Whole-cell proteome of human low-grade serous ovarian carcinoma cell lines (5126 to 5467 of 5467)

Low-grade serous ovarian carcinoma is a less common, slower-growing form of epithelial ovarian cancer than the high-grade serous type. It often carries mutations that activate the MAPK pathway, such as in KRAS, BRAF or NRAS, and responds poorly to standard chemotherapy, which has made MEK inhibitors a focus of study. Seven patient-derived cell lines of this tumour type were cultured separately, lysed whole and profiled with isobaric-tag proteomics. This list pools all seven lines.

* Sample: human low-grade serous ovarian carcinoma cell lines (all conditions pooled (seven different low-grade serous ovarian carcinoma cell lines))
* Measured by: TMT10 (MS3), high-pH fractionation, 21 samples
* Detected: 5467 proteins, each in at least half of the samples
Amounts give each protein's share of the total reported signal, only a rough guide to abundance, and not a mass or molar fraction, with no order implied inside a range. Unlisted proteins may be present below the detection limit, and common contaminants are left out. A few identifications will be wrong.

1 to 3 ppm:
* ABL1
* ADAT3
* AGAP3
* AGO3
* AKT3
* ALDH1L2
* ALPK3
* AMD1
* ANO1
* ANXA9
* ARHGAP27
* ARIH2
* ATG9A
* BCL2L15
* BIRC3
* BRD2
* C18orf32
* C7orf25
* CAMK1D
* CCDC88A
* CCDC88B
* CD109
* CDC34
* CEP57
* CHMP4C
* COMTD1
* CPNE4
* CRABP1
* CRIM1
* CRYL1
* CUSTOS
* DDX19B
* DHX16
* DNAH3
* DOP1B
* DTD2
* DUS1L
* ECD
* EDRF1
* EFR3A
* EHMT2
* EIF2AK4
* EPB41L5
* EPHB4
* F8A1
* FAM89B
* FANCI
* FARS2
* FAT3
* FBN1
* FER1L6
* FRMD6
* FRY
* FSIP2
* FUT11
* GALK2
* GGA1
* GMEB1
* GMIP
* GOLGA1
* GRIK1
* HACL1
* HDAC4
* HDDC2
* HELZ2
* HES1
* HEXIM2
* HGD
* IFT74
* IQCD
* IQGAP2
* IRAK1
* IRS1
* IVNS1ABP
* JAGN1
* JUN
* KCNN4
* KHDC4
* KIAA1671
* KMT2B
* LIF
* LRCH1
* LRRC8A
* LRRK2
* LYSMD3
* MAN1B1
* MAP3K20
* MAPK9
* MAPKAPK3
* MED9
* METTL15
* METTL4
* MLF2
* MLLT6
* MMP7
* MTCL2
* MTX3
* MXRA7
* NALF2
* NCBP1
* NFAT5
* NFIB
* NGFR
* NKTR
* NOL12
* NUF2
* ODAD1
* OSTC
* PACSIN1
* PARD3B
* PCID2
* PCLO
* PDSS2
* PEX13
* PIAS3
* PIP5K1A
* PLEKHA3
* POLA2
* POLR1B
* POLR2G
* POLRMT
* PPDPF
* PPM1F
* PREX2
* PRUNE1
* PSMG3
* RAC3
* RBCK1
* RBM4B
* REPS2
* RGL3
* RHBDF1
* RLF
* RPAP1
* RPP21
* S100A9
* SAMD12
* SCOC
* SDE2
* SEC61G
* SELENBP1
* SHB
* SHKBP1
* SIN3B
* SIPA1
* SIRT1
* SLC35B2
* SLC38A9
* SLC4A11
* SLC9A7
* SLFN11
* SMARCD1
* SMURF2
* SOS1
* SOX4
* SPTA1
* SPTBN5
* SRGAP3
* SUMF1
* TDRD15
* TDRP
* TEX2
* TINAGL1
* TMEM14C
* TMEM87B
* TRABD
* TRANK1
* TRAPPC2L
* TRAPPC6B
* TREX1
* TRIM38
* TRMT61A
* TRPM1
* TSC22D4
* TTC5
* TTYH3
* UBE4B
* UCKL1
* URB1
* VARS2
* VMA22
* VPS13A
* WAPL
* WDR47
* XPO6
* YAF2
* ZC3H3
* ZMAT3
* ZNF484
* ZNF516
* ZNF7
* ZNF8
* ZNHIT6

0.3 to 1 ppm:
* ABAT
* ARID5B
* ARL4C
* ARL8A
* ATP11A
* BAP1
* BCL9
* BRD9
* BTN2A1
* CACTIN
* CCDC127
* CDCA5
* CDK16
* CIAO2A
* CIZ1
* CMPK2
* CRYBG1
* CTU2
* CYP2S1
* DCAF6
* DDX49
* DGKE
* DIP2A
* DNAJC21
* DPH5
* ELP5
* EML3
* EMSY
* ENO3
* EXOC6
* FAM168A
* FAM76B
* FAM83D
* FHIP1A
* GBP4
* GFOD2
* GFRA1
* GNAO1
* GRK4
* GSTCD
* GTSE1
* HDAC6
* HERC1
* HPS6
* IFIT1
* IFRD1
* IMP3
* IREB2
* JAK1
* KLF5
* LONP2
* LTBP2
* LYSMD2
* MAOB
* MAP3K7CL
* MAPK11
* MARS2
* MED11
* MED19
* MEN1
* METTL13
* MIB1
* MOSPD2
* NCOA4
* NCOA7
* NEK4
* NGDN
* NOM1
* PDE5A
* PEG10
* PI4KA
* POLR2J
* POTEE
* PPP2R5C
* PPP3CC
* PRKAR1B
* PRR14
* PTAR1
* PTGR3
* PWWP2A
* PYGM
* QSOX2
* R3HDM1
* RAB3B
* RAB43
* RAB4B
* RAF1
* RCOR3
* ROBO3
* RRM2
* RTN4IP1
* SAMD1
* SEC31B
* SENP1
* SETD1A
* SETD5
* SH3PXD2A
* SHROOM2
* SIX4
* SLC2A14
* SLC4A2
* SMAP1
* SNX33
* SOD3
* SPEN
* STK33
* STXBP4
* TAB2
* TAF5
* TAF6L
* TMEM131
* TOP3A
* TP53I11
* TUT4
* TXNRD3
* VANGL2
* VPS37C
* VRK3
* WDR54
* ZBTB4
* ZBTB7B
* ZNF195
* ZNF316
* ZNF33B
* ZNF652

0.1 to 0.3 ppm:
* ASCC1
* ATP12A
* ATXN7
* CASP2
* CBX2
* CEP55
* CSNK1E
* EPB41L3
* EVL
* FAM210B
* FAM76A
* FRAS1
* GNB4
* KLHDC10
* MORC2
* OSBPL5
* PHLPP1
* PLK1
* PTPRF
* TENM4
* ZNF691
* ZNF746
* ZNF808

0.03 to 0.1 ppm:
* ELMO3